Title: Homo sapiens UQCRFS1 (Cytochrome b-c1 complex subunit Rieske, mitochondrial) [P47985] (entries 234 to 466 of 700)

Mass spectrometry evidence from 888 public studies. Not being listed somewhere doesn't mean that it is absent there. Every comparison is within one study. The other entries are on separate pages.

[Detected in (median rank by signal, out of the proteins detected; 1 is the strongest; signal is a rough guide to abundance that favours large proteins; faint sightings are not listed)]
- HGEK-16 gingival keratinocytes (Homo sapiens with Aggregatibacter aphrophilus with Aggregatibacter actinomycetemcomitans)	rank 730 of 3300 (1 study)
- epidermal keratinocytes	rank 740 of 3400 (2 studies, 410 to 1100)
- pericytes (Homo sapiens with Human immunodeficiency virus 1 with Severe acute respiratory syndrome coronavirus 2)	rank 1000 of 6500 (1 study)
- Huh-7 Lunet cells	rank 660 of 2700 (1 study)
- HCT116 cells	rank 1000 of 6700 (19 studies, middle half 690 to 1700)
- pelvis	rank 940 of 5400 (1 study)
- HGEK-16 gingival keratinocytes (Homo sapiens with Aggregatibacter aphrophilus)	rank 740 of 3300 (1 study)
- iPSC-derived cortical neurons	rank 950 of 5500 (2 studies, 770 to 1100)
- Panc-1 cells	rank 1100 of 7200 (4 studies, 910 to 1400)
- colon cancer cells	rank 1000 of 6100 (1 study)
- iPSC-derived neurons	rank 1100 of 6900 (3 studies, 600 to 3500)
- hTERT-BJ-5ta fibroblasts	rank 630 of 2300 (1 study)
- myospheres	rank 650 of 2500 (1 study)
- A549-hACE2 cells	rank 1100 of 6700 (1 study)
- HGEK-16 gingival keratinocytes (Homo sapiens with Aggregatibacter actinomycetemcomitans)	rank 760 of 3300 (1 study)
- placenta barrier model	rank 1100 of 7000 (1 study)
- BT-474 cells	rank 1000 of 5600 (3 studies, 850 to 3000)
- SW620 cells	rank 1100 of 6700 (4 studies, 580 to 2300)
- head and neck squamous cell carcinoma tumor	rank 1300 of 9200 (1 study)
- umbilical vein endothelial cells	rank 1000 of 5900 (3 studies, 920 to 1800)
- stem cell-derived cardiomyocyte aggregates	rank 850 of 4000 (1 study)
- esophagus	rank 920 of 4600 (4 studies, 670 to 2200)
- iPSC-derived podocytes	rank 790 of 3400 (1 study)
- blood	rank 800 of 3400 (1 study)
- paraganglioma	rank 800 of 3500 (1 study)
- UM-UC-3 cells	rank 880 of 4100 (2 studies, 820 to 940)
- Mast97 cells	rank 1300 of 8700 (1 study)
- PSN1 cells	rank 1300 of 8900 (1 study)
- mammary xenograft tumor (Homo sapiens with Mus musculus)	rank 1200 of 8100 (1 study)
- KCNR cells	rank 1300 of 8700 (1 study)
- A375 cells	rank 1100 of 6100 (9 studies, middle half 820 to 1100)
- pancreatic β-like cell spheroids	rank 680 of 2400 (1 study)
- HFFF-TERT fibroblasts (Homo sapiens with human cytomegalovirus)	rank 1100 of 5800 (1 study)
- DLD-1 cells	rank 1300 of 7800 (4 studies, 830 to 2400)
- SUM159PT cells	rank 1100 of 6400 (2 studies)
- olfactory neuroepithelial cells	rank 770 of 2900 (1 study)
- retinal pigment epithelium	rank 1200 of 7100 (1 study)
- astrocytes	rank 910 of 4000 (3 studies, 880 to 1000)
- iPSC-derived astrocytes (Homo sapiens with JC polyomavirus)	rank 1300 of 7600 (1 study)
- breast	rank 850 of 3500 (2 studies, 430 to 1300)
- U2OS cells	rank 1200 of 7000 (8 studies, middle half 580 to 1800)
- neurons	rank 1100 of 5800 (1 study)
- ReN-derived astrocytes	rank 700 of 2300 (1 study)
- sonicate fluid	rank 770 of 2700 (1 study)
- HMC3 cells	rank 1300 of 8100 (2 studies, 740 to 1900)
- blood platelets	rank 750 of 2600 (4 studies, 660 to 2600)
- ES-2 cells	rank 1000 of 4800 (1 study)
- AML cells	rank 1100 of 5700 (3 studies, 300 to 1900)
- thoracic aorta	rank 1200 of 6800 (1 study)
- Caco-2 cells (Homo sapiens with Severe acute respiratory syndrome coronavirus 2)	rank 1100 of 5100 (4 studies, 880 to 3900)
- MOLM-13 cells	rank 1200 of 5800 (2 studies, 720 to 1600)
- MDA-MB-231 cells	rank 1100 of 5600 (20 studies, middle half 880 to 1500)
- A549-hACE2 cells (Homo sapiens with Severe acute respiratory syndrome coronavirus 2)	rank 1200 of 6700 (1 study)
- U-87 MG cells	rank 1100 of 5400 (2 studies, 800 to 1400)
- medulloblastoma tumor	rank 1400 of 8300 (1 study)
- Huh7 cells (Homo sapiens with MERS coronavirus)	rank 1300 of 6900 (1 study)
- SeAx cells	rank 900 of 3500 (1 study)
- glioma stem cells	rank 1300 of 7000 (3 studies, 1100 to 1400)
- medulla oblongata	rank 820 of 2900 (1 study)
- bladder cancer cell lines	rank 1100 of 4900 (1 study)
- metastatic pancreatic ductal adenocarcinoma tumor	rank 1300 of 7000 (1 study)
- T-ALL cells	rank 1300 of 7500 (1 study)
- SW1710 cells	rank 780 of 2500 (1 study)
- HUVEC-CS cells	rank 1200 of 5900 (1 study)
- T47D cells	rank 1100 of 4800 (7 studies, 430 to 2700)
- THP-1 cells (Homo sapiens with Mycobacterium marinum)	rank 860 of 3100 (1 study)
- glomerulus	rank 840 of 2900 (2 studies, 800 to 880)
- AC16 cells	rank 1300 of 6500 (2 studies, 430 to 2100)
- low-grade serous ovarian carcinoma cell lines	rank 1200 of 5500 (1 study)
- VM-Cub-1 cells	rank 770 of 2400 (1 study)
- trigeminal ganglion	rank 750 of 2300 (1 study)
- skin	rank 920 of 3400 (9 studies, middle half 790 to 1200)
- RERF-LC-KJ cells	rank 900 of 3300 (1 study)
- neural progenitor cells	rank 1200 of 5700 (3 studies, 1200 to 1400)
- diffuse intrinsic pontine glioma cells	rank 800 of 2600 (1 study)
- kidney tubular epithelial cells	rank 1500 of 9200 (1 study)
- HPNE cells	rank 1100 of 4900 (1 study)
- midbrain organoids	rank 1300 of 6300 (1 study)
- PC-3 cells	rank 1100 of 5200 (6 studies, 620 to 1600)
- MAST109 cells	rank 1500 of 8700 (1 study)
- lung	rank 1200 of 5800 (5 studies, 890 to 2400)
- synovial fibroblasts	rank 750 of 2200 (1 study)
- stratum corneum	rank 960 of 3500 (1 study)
- oral squamous cell carcinoma	rank 1100 of 4600 (1 study)
- iPSC-derived neural cells	rank 1500 of 8300 (1 study)
- SNU-C5 cells (Homo sapiens with Escherichia coli)	rank 1600 of 9100 (1 study)
- MEL202 R625G-DEG cells	rank 1500 of 7900 (1 study)
- Huh7 cells (Homo sapiens with Severe acute respiratory syndrome coronavirus 2)	rank 1400 of 7600 (1 study)
- cervical squamous cell carcinoma cells	rank 1300 of 6300 (1 study)
- OVCAR-8 cells	rank 1300 of 6000 (1 study)
- SGBS preadipocytes	rank 840 of 2600 (1 study)
- double-positive cells	rank 1300 of 5800 (1 study)
- HCA2 fibroblasts	rank 730 of 2000 (1 study)
- iPS cells	rank 960 of 3400 (5 studies, 820 to 3100)
- A549 cells (Homo sapiens with Severe acute respiratory syndrome coronavirus 2)	rank 1200 of 5200 (2 studies, 760 to 1600)
- LX-2 cells	rank 1400 of 7300 (2 studies, 1300 to 1600)
- vertebral bone marrow	rank 460 of 760 (1 study)
- HFFF2 cells (Homo sapiens with Human betaherpesvirus 5)	rank 1400 of 6800 (1 study)
- skull bone marrow	rank 1100 of 4300 (1 study)
- HaCaT cells (Homo sapiens with Human alphaherpesvirus 1)	rank 1300 of 5800 (1 study)
- OV81.2 cells	rank 1400 of 7200 (1 study)
- 293T cells	rank 1500 of 7600 (1 study)
- mesenchymal stem cells	rank 1400 of 6900 (2 studies, 910 to 1900)
- medulloblastoma	rank 1500 of 7700 (2 studies, 1300 to 1600)
- monocytes	rank 870 of 2600 (2 studies, 290 to 1500)
- ovarian carcinoma	rank 1100 of 4400 (1 study)
- NIH:OVCAR-3 cells	rank 1200 of 4900 (1 study)
- tumor	rank 1400 of 6200 (1 study)
- CA1 region of hippocampus	rank 1300 of 5300 (1 study)
- RKO cells	rank 1100 of 4400 (4 studies, 720 to 1500)
- SNU-C5 cells	rank 1500 of 8000 (1 study)
- WM-266-4 cells	rank 860 of 2500 (1 study)
- SK-MEL-28 cells	rank 1500 of 7000 (2 studies, 560 to 2400)
- ABC-1 cells	rank 1000 of 3300 (1 study)
- Jurkat cells	rank 1400 of 6700 (8 studies, middle half 1100 to 2300)
- MOLT-4 cells	rank 1200 of 5000 (1 study)
- 293T cells (Homo sapiens with Severe acute respiratory syndrome coronavirus 2)	rank 1500 of 7600 (1 study)
- iPSC-derived endothelial cells	rank 1400 of 6700 (1 study)
- thyroid	rank 780 of 1900 (3 studies, 530 to 800)
- SNU-387 cells	rank 1400 of 6300 (2 studies, 1200 to 1600)
- giant cell tumor of bone cells	rank 1500 of 7000 (1 study)
- HaCaT cells	rank 1400 of 5800 (3 studies, 540 to 2500)
- small airway	rank 920 of 2600 (1 study)
- BEAS-2B cells	rank 1300 of 5100 (2 studies, 1100 to 1500)
- cortical neurons	rank 840 of 2200 (1 study)
- lymph node	rank 820 of 2000 (1 study)
- craniopharyngioma	rank 1100 of 3600 (1 study)
- osteoblasts	rank 1500 of 7100 (1 study)
- HFE145 cells	rank 900 of 2400 (1 study)
- low-grade serous ovarian cancer cells	rank 1100 of 3400 (1 study)
- HFFF2 cells	rank 1500 of 6700 (1 study)
- Kasumi-1 cells	rank 1200 of 4500 (1 study)
- gingiva	rank 710 of 1400 (1 study)
- CD4+CCR6+ T cells	rank 1300 of 5000 (1 study)
- prostate tumor xenograft	rank 720 of 1500 (1 study)
- urinary bladder	rank 1000 of 3100 (2 studies, 710 to 1400)
- SH-SY5Y cells	rank 1700 of 8400 (9 studies, middle half 1600 to 1900)
- honeycomb cyst airway	rank 1100 of 3500 (1 study)
- appendix	rank 850 of 2000 (1 study)
- iPSC-derived midbrain dopaminergic neurons	rank 1600 of 6800 (2 studies, 510 to 2600)
- Huh7 cells (Homo sapiens with SARS coronavirus)	rank 1500 of 6500 (1 study)
- pelvis bone marrow	rank 1400 of 5500 (1 study)
- skin fibroblasts	rank 1400 of 5700 (3 studies, 1100 to 2500)
- MDA-MB-231-LM2 cells	rank 1400 of 5600 (1 study)
- blood neutrophils	rank 1200 of 3900 (8 studies, middle half 800 to 1500)
- prostate	rank 980 of 2500 (3 studies, 520 to 1400)
- MDA-MB-468 cells	rank 1600 of 6700 (3 studies, 1100 to 2100)
- Hep3B2.1-7 cells	rank 1600 of 6600 (1 study)
- osteosarcoma cells	rank 1700 of 7100 (1 study)
- luminal progenitor cells	rank 1500 of 5800 (1 study)
- glioblastoma cells	rank 1400 of 4800 (4 studies, 630 to 5300)
- lung adenocarcinoma cells	rank 1700 of 7100 (2 studies, 360 to 3000)
- epidermis of skin equivalent	rank 1200 of 3700 (1 study)
- exocrine pancreas parenchyma	rank 980 of 2500 (1 study)
- SNU-423 cells	rank 1600 of 6600 (1 study)
- ARPE-19 cells	rank 1600 of 6600 (2 studies, 1600 to 1700)
- BT-20 cells	rank 1600 of 6000 (2 studies, 1400 to 1700)
- H292 cells	rank 820 of 1700 (1 study)
- SK-MEL-239 cells	rank 1400 of 4700 (1 study)
- HAP1 cells	rank 1700 of 7100 (6 studies, 300 to 4900)
- brain organoids (Homo sapiens with Oropouche virus)	rank 1500 of 5200 (1 study)
- NB1 cells	rank 1900 of 8300 (2 studies, 1500 to 2200)
- exocrine pancreas	rank 1500 of 5800 (2 studies, 460 to 2600)
- coronary artery endothelial cells	rank 1400 of 4700 (3 studies, 1300 to 1400)
- BxPC-3 cells	rank 1200 of 3400 (2 studies)
- OECM-1 cells	rank 1700 of 6700 (1 study)
- A673 cells	rank 1600 of 5900 (2 studies, 1100 to 2100)
- dermal microvascular endothelial cells	rank 1700 of 6700 (2 studies, 590 to 2800)
- mural thrombus	rank 860 of 1700 (1 study)
- U-937 cells	rank 1400 of 4400 (3 studies, 930 to 2900)
- naive pluripotent stem cells	rank 1400 of 4300 (1 study)
- meibomian gland carcinoma cells	rank 1300 of 3800 (1 study)
- cancer-associated fibroblasts	rank 1700 of 6700 (2 studies, 1000 to 2400)
- skeletal muscle myotubes	rank 1200 of 3400 (2 studies, 1100 to 1400)
- SW480 cells	rank 1800 of 6900 (5 studies, 1000 to 3100)
- HepaRG cells	rank 1000 of 2200 (1 study)
- A549 cells (Homo sapiens with Simian adenovirus Y25 with Severe acute respiratory syndrome coronavirus 2)	rank 1700 of 6400 (1 study)
- mitral valve	rank 1200 of 3000 (1 study)
- WPMY-1 cells	rank 1200 of 3100 (1 study)
- chronic lymphocytic leukemia cells	rank 1400 of 4000 (2 studies, 470 to 2300)
- gastric tumor tissue immune cells	rank 870 of 1600 (1 study)
- dermal fibroblasts	rank 1600 of 5700 (8 studies, middle half 950 to 1900)
- trophoblast stem cells	rank 1400 of 4400 (1 study)
- Tig120 fibroblasts	rank 1300 of 3500 (1 study)
- IMR-32 cells	rank 1200 of 3200 (1 study)
- OVCAR-3 cells	rank 2000 of 8700 (2 studies, 980 to 3100)
- SK-OV-3 cells	rank 1400 of 3900 (2 studies, 940 to 1800)
- urothelial cells	rank 1900 of 7500 (1 study)
- cortical organoids	rank 1400 of 4100 (2 studies, 1300 to 1500)
- urothelial cells (Homo sapiens with BK polyomavirus)	rank 1900 of 7500 (1 study)
- thrombus	rank 1100 of 2300 (1 study)
- urothelial tumor cells	rank 1400 of 3700 (1 study)
- BE(2)-C cells	rank 1700 of 5400 (2 studies, 1400 to 2000)
- perirhinal cortex	rank 1600 of 4900 (1 study)
- K029A cells	rank 1800 of 6600 (1 study)
- lymphoblastoid cells	rank 1400 of 3600 (2 studies, 1200 to 1500)
- fibroblastic foci	rank 1200 of 2700 (1 study)
- T24 cells	rank 2000 of 7700 (2 studies, 920 to 3100)
- meninges	rank 1300 of 3100 (1 study)
- cerebral organoids	rank 1800 of 6500 (4 studies, 580 to 3300)
- epithelium overlying fibroblastic foci	rank 1100 of 2500 (1 study)
- hTERT RPE-1 cells	rank 1900 of 7100 (3 studies, 1600 to 2100)
- BeWo b30 cells	rank 1500 of 4000 (1 study)
- endometrium	rank 1500 of 4000 (1 study)
- RD cells (Homo sapiens with Enterovirus A71)	rank 1200 of 2600 (1 study)
- HT-29 cells	rank 2200 of 9100 (3 studies, 1200 to 2700)
- lung tumor	rank 1900 of 6600 (3 studies, 700 to 3100)
- coronary artery smooth muscle cells	rank 1400 of 3600 (2 studies)
- renal proximal tubular epithelial cells	rank 2000 of 7500 (1 study)
- BJ-5ta cells	rank 1900 of 6400 (1 study)
- semen	rank 1000 of 1800 (1 study)
- HFFF-TERT fibroblasts (Homo sapiens with Human betaherpesvirus 5)	rank 2000 of 7000 (2 studies, 1700 to 2300)
- fibroblasts	rank 1800 of 5700 (4 studies, 400 to 2500)
- glioblastoma stem cells	rank 1400 of 3400 (1 study)
- oocytes	rank 1000 of 1900 (1 study)
- MRC-5 cells (Homo sapiens with Simian adenovirus Y25 with Severe acute respiratory syndrome coronavirus 2)	rank 1800 of 5900 (1 study)
- Calu-3 cells (Homo sapiens with Severe acute respiratory syndrome coronavirus 2)	rank 2100 of 7400 (4 studies, 1200 to 3600)
- bone marrow mesenchymal stem cells	rank 1800 of 5500 (2 studies, 1600 to 2000)
- cancer cell lines	rank 2000 of 6600 (1 study)
- gastric tumor tissue	rank 940 of 1500 (1 study)
- renal proximal tubular epithelial cells (Homo sapiens with BK polyomavirus)	rank 2100 of 7500 (1 study)
- pancreatic cancer cell lines	rank 1500 of 3500 (1 study)
- NCI-H1650 cells	rank 1400 of 3300 (1 study)
- anus	rank 1300 of 2600 (1 study)
- MRC-5 cells	rank 1900 of 5900 (1 study)
- carotid atherosclerotic plaque	rank 1400 of 3000 (2 studies, 890 to 1900)
- Patu-T cells	rank 1300 of 2800 (1 study)
- pancreatic stellate cells	rank 1600 of 4200 (1 study)
- chorionic villi	rank 980 of 1500 (1 study)
- H9 embryonic stem cells	rank 1700 of 4600 (1 study)
- iPSC-derived neuronal cells	rank 2200 of 7600 (1 study)
- RCC4 cells	rank 2000 of 6300 (1 study)
- fibroblasts (Homo sapiens with human cytomegalovirus)	rank 2100 of 6600 (1 study)